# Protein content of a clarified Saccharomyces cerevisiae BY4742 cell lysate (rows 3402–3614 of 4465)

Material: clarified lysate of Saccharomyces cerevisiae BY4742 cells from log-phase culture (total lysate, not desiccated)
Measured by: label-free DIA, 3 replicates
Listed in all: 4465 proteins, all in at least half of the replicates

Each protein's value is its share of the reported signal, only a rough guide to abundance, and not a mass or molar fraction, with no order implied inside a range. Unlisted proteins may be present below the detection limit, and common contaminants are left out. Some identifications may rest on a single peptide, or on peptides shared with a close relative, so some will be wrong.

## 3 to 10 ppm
ACF2 (Glucan endo-1,3-beta-D-glucosidase 2)
AKR2 (Probable palmitoyltransferase AKR2)
ALG12 (Dol-P-Man:Man(7)GlcNAc(2)-PP-Dol alpha-1,6-mannosyltransferase)
AME1 (Inner kinetochore subunit AME1)
APM2 (Adaptin medium chain homolog APM2)
APN2 (DNA-(apurinic or apyrimidinic site) endonuclease 2)
APP1 (Phosphatidate phosphatase APP1)
ARK1 (Actin-regulating kinase 1)
ASM4 (Nucleoporin ASM4)
ATG11 (Autophagy-related protein 11)
ATG7 (Ubiquitin-like modifier-activating enzyme ATG7)
ATP14 (ATP synthase subunit H, mitochondrial)
AXL1 (Putative protease AXL1)
BNA4 (Kynurenine 3-monooxygenase)
BNR1 (BNI1-related protein 1)
CAF4 (CCR4-associated factor 4)
CAT5 (5-demethoxyubiquinone hydroxylase, mitochondrial)
CCZ1 (Vacuolar fusion protein CCZ1)
CDC40 (Pre-mRNA-processing factor 17)
CIR2 (Probable electron transfer flavoprotein-ubiquinone oxidoreductase, mitochondrial)
CMC1 (COX assembly mitochondrial protein)
COG2 (Conserved oligomeric Golgi complex subunit 2)
COQ3 (Ubiquinone biosynthesis O-methyltransferase, mitochondrial)
COQ9 (Ubiquinone biosynthesis protein COQ9, mitochondrial)
CRZ1 (Transcriptional regulator CRZ1)
CSA1 (CDC5 pindle pole body anchor protein 1)
CSM3 (Chromosome segregation in meiosis protein 3)
CST26 (2-acyl-1-lysophosphatidylinositol acyltransferase)
CTS2 (Sporulation-specific chitinase 2)
CWC22 (Pre-mRNA-splicing factor CWC22)
CYC7 (Cytochrome c isoform 2)
DAD4 (DASH complex subunit DAD4)
DBF4 (DDK kinase regulatory subunit DBF4)
DCS2 (Inactive diphosphatase DCS2)
DDC1 (DNA damage checkpoint protein 1)
DIC1 (Mitochondrial dicarboxylate transporter)
EBS1 (Nonsense-mediated mRNA decay factor EBS1)
ECM3 (Protein ECM3)
ERG24 (Delta(14)-sterol reductase ERG24)
ETP1 (RING finger protein ETP1)
FMO1 (Thiol-specific monooxygenase)
FPS1 (Glycerol uptake/efflux facilitator protein)
FYV10 (GID complex subunit 9)
GAT1 (Transcriptional regulatory protein GAT1)
GDS1 (Protein GDS1)
GEP5 (Genetic interactor of prohibitin 5, mitochondrial)
GLN3 (Nitrogen regulatory protein GLN3)
GPI11 (Glycosylphosphatidylinositol anchor biosynthesis protein 11)
GPI13 (GPI ethanolamine phosphate transferase 3)
GPI17 (GPI transamidase component GPI17)
GTR1 (GTP-binding protein GTR1)
GUT2 (Glycerol-3-phosphate dehydrogenase, mitochondrial)
HAP5 (Transcriptional activator HAP5)
HIS2 (Histidinol-phosphatase)
HLJ1 (Protein HLJ1)
HLR1 (Protein HLR1)
HRQ1 (ATP-dependent helicase HRQ1)
IES1 (Ino eighty subunit 1)
IES2 (Ino eighty subunit 2)
IFH1 (Protein IFH1)
IRC6 (Increased recombination centers protein 6)
ISA2 (Iron-sulfur assembly protein 2)
ISM1 (Isoleucine--tRNA ligase, mitochondrial)
IST1 (Vacuolar protein sorting-associated protein IST1)
IST3 (U2 snRNP component IST3)
KEI1 (Inositol phosphorylceramide synthase regulatory subunit KEI1)
KEX2 (Kexin)
KRE29 (DNA repair protein KRE29)
KRE9 (Cell wall synthesis protein KRE9)
KTR7 (Probable mannosyltransferase KTR7)
LAS1 (Protein LAS1)
LCB3 (Dihydrosphingosine 1-phosphate phosphatase LCB3)
LDB7 (Chromatin structure-remodeling complex protein RSC14)
LDH1 (Lipid droplet hydrolase 1)
LDO45 (Lipid droplet organization protein LDO45)
LMO1 (ELMO family protein LMO1)
LNP1 (Endoplasmic reticulum junction formation protein lunapark)
LSB6 (Phosphatidylinositol 4-kinase LSB6)
LSM8 (LSM2-LSM8 complex subunit LSM8)
LTE1 (Guanine nucleotide exchange factor LTE1)
MAC1 (Metal-binding activator 1)
MAG2 (E3 ubiquitin-protein ligase MAG2)
MAK32 (Protein MAK32)
MATALPHA2/HMLALPHA2 (Mating-type protein ALPHA2)
MEC3 (DNA damage checkpoint control protein MEC3)
MED2 (Mediator of RNA polymerase II transcription subunit 2)
MET3 (Sulfate adenylyltransferase)
MGR1 (Mitochondrial inner membrane i-AAA protease supercomplex subunit MGR1)
MHO1 (MEMO1 family protein MHO1)
MIC26 (MICOS subunit MIC26)
MIC60 (MICOS complex subunit MIC60)
MKK1 (MAP kinase kinase MKK1/SSP32)
MMS21 (E3 SUMO-protein ligase MMS21)
MNR2 (Manganese resistance protein MNR2)
MNT3 (Alpha-1,3-mannosyltransferase MNT3)
MRPL44 (Large ribosomal subunit protein mL53)
MRPL49 (Large ribosomal subunit protein bL21m)
MRPS28 (Small ribosomal subunit protein uS15m)
MST1 (Threonine--tRNA ligase, mitochondrial)
MTO1 (Mitochondrial translation optimization protein 1)
MUD1 (U1 small nuclear ribonucleoprotein A)
NGL1 (RNA exonuclease NGL1)
NIS1 (Protein NIS1)
NNF1 (Kinetochore-associated protein NNF1)
NNF2 (Protein NNF2)
NPR2 (Nitrogen permease regulator 2)
NPR3 (Nitrogen permease regulator 3)
NRM1 (Transcription factor NRM1)
NSE4 (Non-structural maintenance of chromosome element 4)
NSE5 (Non-structural maintenance of chromosome element 5)
NUC1 (Mitochondrial nuclease)
OCA5 (Oxidant-induced cell-cycle arrest protein 5)
OCT1 (Mitochondrial intermediate peptidase)
ORM2 (Protein ORM2)
OST1 (Dolichyl-diphosphooligosaccharide--protein glycosyltransferase subunit 1)
PBN1 (Protein PBN1)
PCL8 (PHO85 cyclin-8)
PDE1 (3',5'-cyclic-nucleotide phosphodiesterase 1)
PDR1 (Transcription factor PDR1)
PEP12 (Syntaxin PEP12)
PEX17 (Peroxisomal membrane protein PEX17)
PEX7 (Peroxisomal targeting signal 2 receptor)
PEX8 (Peroxisomal biogenesis factor 8)
PGA2 (Processing of GAS1 and ALP protein 2)
PGC1 (Phosphatidylglycerol phospholipase C)
PHO23 (Transcriptional regulatory protein PHO23)
PIF1 (ATP-dependent DNA helicase PIF1)
PIN2 ([PSI+] induction protein 2)
PMT5 (Dolichyl-phosphate-mannose--protein mannosyltransferase 5)
POR2 (Non-selective voltage-gated ion channel 2)
POX1 (Acyl-coenzyme A oxidase)
PPE1 (Protein phosphatase methylesterase 1)
PRP16 (Pre-mRNA-splicing factor ATP-dependent RNA helicase PRP16)
PRP39 (Pre-mRNA-processing factor 39)
PRP42 (U1 small nuclear ribonucleoprotein component PRP42)
PUS6 (tRNA pseudouridine(31) synthase)
RAD59 (DNA repair protein RAD59)
RAX1 (Bud site selection protein RAX1)
RBD2 (Rhomboid-type serine protease 2)
RIM15 (Serine/threonine-protein kinase RIM15)
RIM4 (Meiotic activator RIM4)
RME1 (Zinc finger protein RME1)
ROY1 (Non-SCF-type F-box protein ROY1)
RPR2 (Ribonuclease P protein subunit RPR2)
RRM3 (ATP-dependent DNA helicase RRM3)
RSA1 (Ribosome assembly 1 protein)
RSM22 (Ribosome assembly protein RSM22, mitochondrial)
RTK1 (Probable serine/threonine-protein kinase RTK1)
RTP1 (RNA polymerase II assembly factor RTP1)
RTT101 (Cullin-8)
SAM35 (Sorting assembly machinery 35 kDa subunit)
SAS5 (Something about silencing protein 5)
SCC4 (MAU2 chromatid cohesion factor homolog)
SCW11 (Probable family 17 glucosidase SCW11)
SEC20 (Protein transport protein SEC20)
SEG2 (Eisosome protein SEG2)
SIR2 (NAD-dependent histone deacetylase SIR2)
SLN1 (Osmosensing histidine protein kinase SLN1)
SMC5 (Structural maintenance of chromosomes protein 5)
SMF2 (Manganese transporter SMF2)
SMF3 (Iron transporter SMF3)
SNN1 (Biogenesis of lysosome-related organelles complex 1 subunit SNN1)
SNU56 (56 kDa U1 small nuclear ribonucleoprotein component)
SNZ3/SNZ2 (Probable pyridoxal 5'-phosphate synthase subunit SNZ3)
SOV1 (Protein SOV1, mitochondrial)
SPC97 (Spindle pole body component SPC97)
SPP2 (Pre-mRNA-splicing factor SPP2)
SPP382 (Pre-mRNA-splicing factor SPP382)
SPT10 (Protein SPT10)
SRC1 (Inner nuclear membrane protein SRC1)
SRL2 (Protein SRL2)
SRX1 (Sulfiredoxin)
STE7 (Serine/threonine-protein kinase STE7)
SWC5 (SWR1-complex protein 5)
SWS2 (Small ribosomal subunit protein uS13m)
SYT1 (Arf guanine nucleotide exchange factor SYT1)
TAF13 (Transcription initiation factor TFIID subunit 13)
TAF8 (Transcription initiation factor TFIID subunit 8)
TRS65 (Trafficking protein particle complex II-specific subunit 65)
ULA1 (NEDD8-activating enzyme E1 regulatory subunit)
ULP2 (Ubiquitin-like-specific protease 2)
USB1 (U6 snRNA phosphodiesterase 1)
VCX1 (Vacuolar calcium ion transporter)
VID28 (GID complex subunit 5)
VPS34 (Phosphatidylinositol 3-kinase VPS34)
VPS60 (Vacuolar protein-sorting-associated protein 60)
VPS72 (Vacuolar protein sorting-associated protein 72)
VTH1/VTH2 (VPS10 homolog 1)
YBL029C-A (UPF0768 protein YBL029C-A)
YBL086C (Uncharacterized protein YBL086C)
YCR061W (Uncharacterized membrane protein YCR061W)
YDL177C (IMPACT family member YDL177C)
YDL180W (Uncharacterized membrane protein YDL180W)
YDR444W (Putative lipase YDR444W)
YDR476C (Uncharacterized protein YDR476C)
YGL108C (Uncharacterized protein YGL108C)
YGR201C (Putative elongation factor 1 gamma homolog)
YHR045W (Putative uncharacterized protein YHR045W)
YJR011C (Uncharacterized protein YJR011C)
YMR209C (Uncharacterized protein YMR209C)
YMR262W (Uncharacterized deoxyribonuclease YMR262W)
YNG2 (Chromatin modification-related protein YNG2)
YOL036W (Uncharacterized protein YOL036W)
YOR292C (Vacuolar membrane protein YOR292C)
YPK9 (Vacuolar cation-transporting ATPase YPK9)
YPL150W (Putative serine/threonine-protein kinase YPL150W)
YPR022C (Zinc finger protein YPR022C)
YPR063C (Uncharacterized protein YPR063C)
YPS7 (Aspartic proteinase yapsin-7)
YPT35 (Endosomal/vacuolar adapter protein YPT35)
YRF1-1/YRF1-5/YRF1-8 (Y' element ATP-dependent helicase protein 1 copy 1)
YRF1-3/YRF1-7/YRF1-6 (Y' element ATP-dependent helicase protein 1 copy 3)
ZRT3 (Zinc-regulated transporter 3)